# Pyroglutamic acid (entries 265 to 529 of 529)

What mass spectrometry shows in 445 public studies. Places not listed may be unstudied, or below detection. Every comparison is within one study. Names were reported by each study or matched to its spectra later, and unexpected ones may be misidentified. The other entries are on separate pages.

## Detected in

- cecal contents (Mus musculus with Bacteroides thetaiotaomicron with Collinsella aerofaciens with Eubacterium rectale with Parabacteroides distasonis with Edwardsiella tarda with Clostridium sporogenes) — 1 study
- cecal contents (Mus musculus with Bacteroides thetaiotaomicron) — 1 study
- cecal contents (Mus musculus with Anaerostipes sp.) — 1 study
- cecal contents (Mus musculus with Citrobacter portucalensis) — 1 study
- feces (Mus musculus with Bacteroides thetaiotaomicron with Collinsella aerofaciens with Eubacterium rectale with Parabacteroides distasonis with Edwardsiella tarda) — 1 study
- feces (Mus musculus with Bacteroides thetaiotaomicron with Collinsella aerofaciens with Eubacterium rectale with Parabacteroides distasonis with Edwardsiella tarda with Clostridium sporogenes) — 1 study
- feces (Mus musculus with Bacteroides thetaiotaomicron) — 1 study
- blood serum (Mus musculus with Bacteroides thetaiotaomicron with Collinsella aerofaciens with Eubacterium rectale with Parabacteroides distasonis with Edwardsiella tarda) — 1 study
- blood serum (Mus musculus with Bacteroides thetaiotaomicron with Collinsella aerofaciens with Eubacterium rectale with Parabacteroides distasonis with Edwardsiella tarda with Clostridium sporogenes) — 1 study
- blood serum (Mus musculus with Bacteroides thetaiotaomicron) — 1 study
- blood serum (Mus musculus with Clostridium sporogenes) — 1 study
- blood serum (Mus musculus with Anaerostipes sp.) — 1 study
- blood serum (Mus musculus with Citrobacter portucalensis) — 1 study
- urine (Mus musculus with Bacteroides thetaiotaomicron with Collinsella aerofaciens with Eubacterium rectale with Parabacteroides distasonis with Edwardsiella tarda) — 1 study
- urine (Mus musculus with Bacteroides thetaiotaomicron with Collinsella aerofaciens with Eubacterium rectale with Parabacteroides distasonis with Edwardsiella tarda with Clostridium sporogenes) — 1 study
- urine (Mus musculus with Bacteroides thetaiotaomicron) — 1 study
- urine (Mus musculus with Anaerostipes sp.) — 1 study
- urine (Mus musculus with Citrobacter portucalensis) — 1 study
- feces (Mus musculus with Anaerostipes sp.) — 1 study
- feces (Mus musculus with Citrobacter portucalensis) — 1 study
- blood plasma (Mus musculus with Plasmodium chabaudi) — 1 study
- podocytes (Mus musculus) — 1 study
- hypothalamus (Mus musculus) — 1 study
- medulla (Mus musculus) — 1 study
- midbrain (Mus musculus) — 1 study
- olfactory bulb (Mus musculus) — 1 study
- pons (Mus musculus) — 1 study
- thalamus (Mus musculus) — 1 study
- basal ganglia (Mus musculus) — 1 study
- retina (Mus musculus) — 1 study
- retinal pigment epithelium (Mus musculus) — 1 study
- CD4+ T cells (Mus musculus) — 1 study
- stress erythroid progenitors (Mus musculus) — 1 study
- cecum (Mus musculus with Escherichia coli) — 1 study
- cecum (Mus musculus) — 1 study
- hematopoietic stem and progenitor cells (Mus musculus) — 1 study
- cerebrospinal fluid (Mus musculus) — 1 study
- intestinal epithelial cells (Mus musculus) — 1 study
- Fh1fl/fl cells (Mus musculus) — 1 study
- Fh1-/- cells (Mus musculus) — 1 study
- kidney epithelial cells (Mus musculus) — 1 study
- heart ventricle (Mus musculus) — 1 study
- subcutaneous adipose tissue (Mus musculus) — 1 study
- mesenchymal stem cells (Mus musculus) — 1 study
- spleen B cells (Mus musculus) — 1 study
- hypothalamus neurons (Mus musculus) — 1 study
- tumor-associated myeloid cells (Mus musculus) — 1 study
- dorsal root ganglion (Mus musculus) — 1 study
- cultured kidney cells (Mus musculus) — 1 study
- brainstem (Mus musculus) — 1 study
- small intestine (Mus musculus) — 1 study
- embryonic liver (Mus musculus) — 1 study
- embryonic cerebrospinal fluid (Mus musculus) — 1 study
- colon mucosa (Mus musculus) — 1 study
- extraocular muscle (Mus musculus) — 1 study
- stomach contents (Mus musculus) — 1 study
- proximal small intestine contents (Mus musculus) — 1 study
- mid small intestine contents (Mus musculus) — 1 study
- distal small intestine contents (Mus musculus) — 1 study
- white adipose tissue (Mus musculus) — 1 study
- amygdala (Mus musculus) — 1 study
- feces (Mus musculus with Limosilactobacillus reuteri) — 1 study
- bronchoalveolar lavage fluid (Mus musculus) — 1 study
- cerebral cortex (Mus musculus) — 1 study
- extensor digitorum longus muscle (Mus musculus) — 1 study
- lung tumor-derived cell lines (Mus musculus) — 1 study
- gastrocnemius muscle (Mus musculus) — 1 study
- red blood cells (Mus musculus) — 1 study
- astrocytes (Mus musculus) — 1 study
- small cell lung cancer cells (Mus musculus) — 1 study
- T cells (Mus musculus) — 1 study
- splenic Tfh cells (Mus musculus) — 1 study
- edible part (Musa acuminata) — 1 study
- cultured cells (Mycobacterium tuberculosis) — 1 study
- cultured cells (Navicula perminuta) — 1 study
- cultured cells (Nitzschia lecointei) — 1 study
- edible part (Ocimum basilicum) — 1 study
- skeletal muscle (Oryctolagus cuniculus) — 1 study
- leaf (Oryza sativa) — 1 study
- caryopsis (Oryza sativa) — 1 study
- grain (Oryza sativa) — 1 study
- whole plant (Oryza sativa) — 1 study
- rumen fluid (Ovis aries) — 1 study
- leaf (Panicum maximum) — 1 study
- fruit (Phoenix dactylifera) — 1 study
- cultured cells (Plasmodium falciparum) — 1 study
- infected red blood cells (Plasmodium falciparum) — 1 study
- leaf (Populus tremula x Populus tremuloides) — 1 study
- cultured cells (Porphyromonas gingivalis) — 1 study
- acorn (Quercus ilex) — 1 study
- root (Quercus ilex) — 1 study
- hypothalamus (Rattus norvegicus) — 1 study
- duodenum (Rattus norvegicus) — 1 study
- ileum (Rattus norvegicus) — 1 study
- placenta (Rattus norvegicus) — 1 study
- brain (Rattus norvegicus) — 1 study
- amniotic fluid (Rattus norvegicus) — 1 study
- blood serum (Rattus norvegicus) — 1 study
- H9c2 cells (Rattus norvegicus) — 1 study
- esophageal epithelium (Rattus norvegicus) — 1 study
- gastrocnemius muscle (Rattus norvegicus) — 1 study
- kidney (Rattus norvegicus) — 1 study
- white adipose tissue (Rattus norvegicus) — 1 study
- cerebrospinal fluid (Rattus norvegicus) — 1 study
- cerebral cortex (Rattus norvegicus) — 1 study
- right atrium (Rattus norvegicus) — 1 study
- INS-1 832/13 cells (Rattus norvegicus) — 1 study
- cultured cells (Salmonella enterica) — 1 study
- cultured cells (Sinorhizobium meliloti) — 1 study
- leaf (Sisymbrium officinale) — 1 study
- ovary (Solanum lycopersicum) — 1 study
- seed (Solanum lycopersicum with Solanum pimpinellifolium) — 1 study
- edible part (Solanum lycopersicum) — 1 study
- fruit (Solanum lycopersicum) — 1 study
- edible part (Solanum tuberosum) — 1 study
- blood plasma (Sorex araneus) — 1 study
- cultured cells (Staphylococcus aureus) — 1 study
- cultured cells (Streptococcus gordonii) — 1 study
- cultured cells (Streptococcus mutans) — 1 study
- cultured cells (Streptococcus oralis) — 1 study
- feces (Sus scrofa) — 1 study
- feces (Sus scrofa with Escherichia coli) — 1 study
- cultured cells (Symbiodinium microadriaticum) — 1 study
- blood plasma (Tamiasciurus hudsonicus) — 1 study
- root (Thesium chinense) — 1 study
- haustorium (Thesium chinense) — 1 study
- tachyzoites (Toxoplasma gondii) — 1 study
- flag leaf (Triticum aestivum) — 1 study
- wine (Vitis vinifera) — 1 study
- tadpole (Xenopus tropicalis) — 1 study
- tail (Xenopus tropicalis) — 1 study
- whole tadpole (Xenopus tropicalis) — 1 study
- endosperm (Zea mays) — 1 study
- stromatolite mat (microbial community) — 1 study
- feces (microbial community with Canis lupus familiaris) — 1 study
- small intestine lumen (microbial community with Homo sapiens) — 1 study
- stool (microbial community with Homo sapiens) — 1 study
- coastal seawater (microbial community) — 1 study
- sea ice (microbial community) — 1 study
- oceanic water column (microbial community) — 1 study

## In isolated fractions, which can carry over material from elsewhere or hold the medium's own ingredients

- cultured cells, culture medium (Escherichia coli) — 2 studies
- culture medium (Mus musculus) — 2 studies
- cultured cells, culture medium (Acinetobacter johnsonii) — 1 study
- cultured cells, culture medium (Acinetobacter radioresistens) — 1 study
- cultured cells, culture medium (Acutalibacter muris) — 1 study
- cultured cells, culture medium (Akkermansia muciniphila) — 1 study
- egg, polar extract (Apis mellifera) — 1 study
- cultured cells, culture medium (Bacteroides caecimuris) — 1 study
- cultured cells, culture medium (Bifidobacterium animalis) — 1 study
- cultured cells, culture medium (Blautia coccoides) — 1 study
- cultured cells, culture medium (Clostridium innocuum) — 1 study
- cultured cells, culture medium (Enterocloster clostridioformis) — 1 study
- cultured cells, culture medium (Enterococcus faecalis) — 1 study
- cultured cells, ethyl acetate extract of culture broth (Escherichia coli) — 1 study
- cultured cells, culture medium (Flavonifractor plautii) — 1 study
- BeWo cells, culture medium (Homo sapiens) — 1 study
- breast milk, fat fraction (Homo sapiens) — 1 study
- breast milk, skim fraction (Homo sapiens) — 1 study
- HT-29 cells, culture medium (Homo sapiens) — 1 study
- Caco-2 cells, culture medium (Homo sapiens) — 1 study
- cardiac fibroblasts, culture medium (Homo sapiens) — 1 study
- BT-474 cells, culture medium (Homo sapiens) — 1 study
- culture medium (Homo sapiens) — 1 study
- CAR-T cells, culture medium (Homo sapiens) — 1 study
- lymphoblastoid cell lines, culture medium (Homo sapiens) — 1 study
- cultured cells, culture medium (Limosilactobacillus reuteri) — 1 study
- cultured cells, culture medium (Muribaculum intestinale) — 1 study
- skeletal muscle, mitochondrial matrix (Mus musculus) — 1 study
- skeletal muscle, extramitochondrial buffer (Mus musculus) — 1 study
- skeletal muscle, mitochondria (Mus musculus) — 1 study
- heart interstitial fluid, interstitial fluid (Mus musculus) — 1 study
- kidney interstitial fluid, interstitial fluid (Mus musculus) — 1 study
- liver interstitial fluid, interstitial fluid (Mus musculus) — 1 study
- lung interstitial fluid, interstitial fluid (Mus musculus) — 1 study
- mesenchymal stem cells, cytosol (Mus musculus) — 1 study
- mesenchymal stem cells, mitochondria (Mus musculus) — 1 study
- cultured cells, culture medium (Turicimonas muris) — 1 study
- cultured cells, culture medium (Veillonella parvula) — 1 study
- surface seawater, particulate matter (microbial community) — 1 study
- reactor water, culture medium (microbial community) — 1 study

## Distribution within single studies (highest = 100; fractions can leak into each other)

- Canis lupus familiaris: ileum 100, duodenum 74, colon 4, rectum 3
- Mus musculus: kidney 100, heart 35, liver 27, lung 19
- Mus musculus: kidney interstitial fluid interstitial fluid 100, lung interstitial fluid interstitial fluid 21, liver interstitial fluid interstitial fluid 19, heart interstitial fluid interstitial fluid 15

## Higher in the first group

- metronidazole vs placebo, both on high-fat diet — cecal contents of 129S1/SvImJ mice — quantified only in 129J HFD metronidazole (n=4)
- vancomycin vs placebo, both on high-fat diet — cecal contents of 129S1/SvImJ mice — quantified only in 129J HFD vancomycin (n=4)
- metronidazole vs placebo, both on high-fat diet — cecal contents of C57BL/6J mice — quantified only in B6 HFD metronidazole (n=4)
- vancomycin vs placebo, both on high-fat diet — cecal contents of C57BL/6J mice — quantified only in B6 HFD vancomycin (n=4)
- 24 h after C. difficile challenge vs before challenge — cecal content of cefoperazone-treated adult C57BL/6 mice — 2.1x (n=7)
- five-member bacterial community vs germ-free — cecal contents of adult male Swiss Webster mice — 1.7x (n=9)
- six-member bacterial community vs germ-free — cecal contents of adult male Swiss Webster mice — 1.8x (n=9)
- simplified microbiota colonization vs germ-free — cecum content of 12-week-old mice — 12x (n=8)
- pSymA deletion vs wild type — intracellular metabolites of Sinorhizobium meliloti Rm2011 cells grown in M9 minimal medium with sucrose — 2x (n=5)
- concanamycin A vs DMSO, wild-type — Saccharomyces cerevisiae cells grown in YPAD medium — 1.8x (n=4)
- rapamycin vs DMSO, wild-type — Saccharomyces cerevisiae cells grown in YPAD medium — 6.6x (n=4)
- rapamycin vs DMSO, gem1 knockout — Saccharomyces cerevisiae cells grown in YPAD medium — 8.1x (n=4)
- Clostridium innocuum culture vs uninoculated medium — culture supernatant of Clostridium innocuum grown anaerobically in modified BHI broth vs uninoculated modified BHI broth processed like culture supernatants — 1.6x (n=4)
- Enterococcus faecalis culture vs uninoculated medium — culture supernatant of Enterococcus faecalis grown anaerobically in modified BHI broth vs uninoculated modified BHI broth processed like culture supernatants — 1.9x (n=4)
- 0.15 mM MnCl2 vs untreated — Bacillus subtilis mneP mneS mutant cells grown in LB — 1.5x (n=3)
- yqgC sodA mutant vs wild type, both with 0.15 mM MnCl2 — Bacillus subtilis yqgC sodA double mutant cells grown in LB vs Bacillus subtilis CU1065 cells grown in LB — 1.6x (n=3)
- spent medium after 24 h with cells vs unspent medium, in TIFM — Tumor Interstitial Fluid Medium (TIFM) for culturing mouse pancreatic ductal adenocarcinoma cells — 2.9x (n=6)
- clindamycin with placebo (days 26-28) vs baseline — feces of healthy adult domestic shorthair cats — 1.9x (n=8)
- clindamycin with placebo (end of 21-day treatment) vs baseline — feces of healthy adult domestic shorthair research cats — 2.3x (n=4)
- clindamycin with synbiotic (end of 21-day treatment) vs baseline — feces of healthy adult domestic shorthair research cats — 4.7x (n=7)
- high-cellulose purified diet with 8% inulin vs low-fiber purified diet, both with anti-PD-1 — feces of female C57BL/6J mice bearing subcutaneous tumors — 4.2x (n=6)
- Altered Schaedler flora colonization vs germ-free — feces of adult male C57BL/6 mice — 5.3x (n=6)
- high temperature vs control temperature, 10 days — flag leaves of stay-green bread wheat genotype — 2.1x (n=6)
- 8TTE vs DMSO control — MACS-purified Plasmodium falciparum 3D7 infected human red blood cells at about 24 h post-invasion — 1.8x (n=9)
- antimicrobials vs untreated control — intestine of adult zebrafish — 1.6x (n=8)
- low-nutrient diet vs standard diet, in control larvae — whole wandering third-instar larvae of Drosophila melanogaster carrying daGAL4 driver only — 1.6x (n=5)
- high-fat diet with 1.5% BHA vs high-fat diet alone — liver of adult male and female C57BL/6J mice — 6.1x (n=14)
- antimicrobials vs untreated control — liver of adult zebrafish — 1.7x (n=8)
- hypoxia vs normoxia — mitochondrial fraction of mouse bone marrow mesenchymal stem cells, cultured — 3.3x (n=4)
- SC144 vs vehicle, both in monocrotaline rats — right ventricular free wall of adult male rats — 1.6x (n=10)
- PXO99 lacking raxST infection vs mock, in plants with Xa21 — rice Oryza sativa Japonica cultivar Taipei 309 plants carrying the Xa21 transgene — 2.9x (n=6)

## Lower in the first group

- glutamine and glucose deprivation vs complete medium, 8 h — bovine aortic endothelial cells — 4.3x (n=3)
- glutamine deprivation (24 h) vs untreated — human BIN-67 ovarian cancer cells — 12x (n=4)
- high-dose glucagon infusion 71 h vs before infusion — blood plasma of healthy adults with overweight or obesity — 1.6x (n=10)
- high-dose glucagon vs placebo, both at 71 h of infusion — blood plasma of healthy adults with overweight or obesity — 1.7x (n=10)
- moderate COVID-19 vs SARS-CoV-2 negative — serum of patients tested for SARS-CoV-2 — 1.6x (n=15)
- severe COVID-19 vs SARS-CoV-2 negative — serum of patients tested for SARS-CoV-2 — 1.7x (n=15)
- 5 uM Fasnall vs untreated — human BT-474 breast cancer cells (intracellular metabolites) — 1.5x (n=3)
- 40 uM Fasnall vs untreated — human BT-474 breast cancer cells (intracellular metabolites) — 1.7x (n=3)
- cultivar Kasalath (indica) vs cultivar Nipponbare (japonica) — mature seeds (caryopses) of rice — 1.6x (n=4)
- PRODH2 overexpression vs empty vector control — human CD8+ T cells cultured and transduced with lentivirus — 6.2x (n=5)
- wild-type C. difficile R20291 infection vs uninfected — cecal contents of gnotobiotic Swiss Webster mice colonized with B. thetaiotaomicron, C. sporogenes and E. coli — 1.8x (n=4)
- wild-type vs toxin-deficient C. difficile R20291 infection — cecal contents of gnotobiotic Swiss Webster mice colonized with B. thetaiotaomicron, C. sporogenes and E. coli — 2.1x (n=5)
- Bacteroides thetaiotaomicron mono-colonization vs germ-free — cecal contents of adult male Swiss Webster mice — 1.7x (n=4)
- Clostridium sporogenes mono-colonization vs germ-free — cecal contents of adult male Swiss Webster mice — 1.6x (n=4)
- conventional microbiota vs germ-free — cecal contents of adult male Swiss Webster mice — 1.8x (n=3)
- 5% D-tagatose vs no D-tagatose, both with 0.2% glucose — Streptococcus gordonii DL1 cells grown in chemically defined medium with 0.2% glucose — 4.8x (n=4)
- 48 h vs 6 h of growth in CHG medium — anaerobic liquid cultures of Fusobacterium nucleatum (cells and medium) — 21x (n=3)
- 48 h vs 6 h of growth in Gifu medium — anaerobic liquid cultures of Fusobacterium nucleatum (cells and medium) — 4.4x (n=3)
- 48 h vs 6 h of growth in Mega medium — anaerobic liquid cultures of Fusobacterium nucleatum (cells and medium) — 15x (n=3)
- day 6 vs day -1 in sham-dosed controls — feces of weaned piglets — 3.3x (n=4)
- week 4 vs week 1 after diagnosis — stool of people with primary Clostridioides difficile infection — 2.3x (n=36)
- age 24 months vs birth — feces of infants and young children — 3.8x (n=40)
- colorectal cancer vs healthy controls — human feces — 3.7x (n=30)
- MGB32 (24 h) vs untreated — human HCT-116 colorectal cancer cells — 2.6x (n=4)
- Fasnall (6 h) vs control — heart of adult female NSG mice — 1.6x (n=3)
- atovaquone (10x IC50, 2.5 h) vs untreated — MACS-purified trophozoite-stage Plasmodium falciparum-infected red blood cells from culture — 1.9x (n=3)
- nephron progenitor Tsc1 knockout vs wild type, both vehicle — kidneys of newborn (P0) mice — 1.5x (n=7)
- TRACK transgenic vs wild type, both on regular chow — kidney cortex of adult male C57BL/6 mice — 4.5x (n=4)
- drought for 14 days vs well-watered, hda6 mutant — rosette leaves of 3-week-old Arabidopsis thaliana Col-0 (DR5 line) plants — 1.8x (n=4)
- Fasnall (15 min) vs control — liver of adult female NSG mice — 1.7x (n=3)
- Fasnall (1 h) vs control — liver of adult female NSG mice — 2.4x (n=3)
- db/db vs WT, both exposed to room air — lungs of 10-week-old female db/db mice vs lungs of 10-week-old female WT C57BL/6J mice — 1.7x (n=8)
- radioresistant vs parental cells — human MDA-MB-231 breast cancer cells — 2.1x (n=5)
- hypoxia vs normoxia — bone marrow mesenchymal stem cells from mouse, commercially obtained, cultured — 1.6x (n=4)
- hypoxia vs normoxia — cytosolic fraction of mouse bone marrow mesenchymal stem cells, cultured — 1.8x (n=4)
- infested gallery phloem vs adjacent uninfested phloem — phloem of white ash (Fraxinus americana) trees infested by emerald ash borer, sampled in a natural forest — 4.5x (n=4)
- rapamycin vs untreated, in Tsc1 knockout — FACS-sorted prominin-1-positive proximal tubule cells from kidneys of newborn (P0) mice — 1.8x (n=3)
- 20 days vs 8 days after biotin labelling, Prdx2 knockout biotin-labelled cells — red blood cells of adult male C57BL/6 mice — 1.5x (n=4)
- 25 min ischemia with 30 min reperfusion vs non-ischemic control — right atrial tissue of ex vivo Langendorff-perfused rat hearts — 2x (n=3)
- SLC1A1 knockout vs non-targeting control guide — human UMRC-6 clear cell renal carcinoma cells expressing CRISPR guides — 1.5x (n=3)
- Clostridium sporogenes mono-colonization vs germ-free — urine of adult male Swiss Webster mice — 1.8x (n=3)
- cows with metritis vs matched cows without metritis, on the day of metritis diagnosis — uterine fluid of Holstein dairy cows — 1.9x (n=52)

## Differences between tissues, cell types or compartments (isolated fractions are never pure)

- colon vs ileum — intestinal contents of healthy adult dogs — 7.5x lower (n=6)
- kidney vs heart — Mus musculus — 1.9x higher (n=8)
- kidney vs heart interstitial fluid — Mus musculus interstitial fluid — 5x higher (n=8)
- leaf vs acorn — Quercus ilex — quantified only in Acorn (n=3)
- liver vs heart — Mus musculus — 1.6x lower (n=8)
- lung vs heart — Mus musculus — 1.6x lower (n=7)
- lung vs heart interstitial fluid — Mus musculus interstitial fluid — 1.9x higher (n=8)
- root vs leaf — Quercus ilex — quantified only in Root (n=3)
- 175 m vs deep chlorophyll maximum — suspended particulate matter from the North Pacific Subtropical Gyre collected on 0.2 um filters — 3.3x lower (n=33)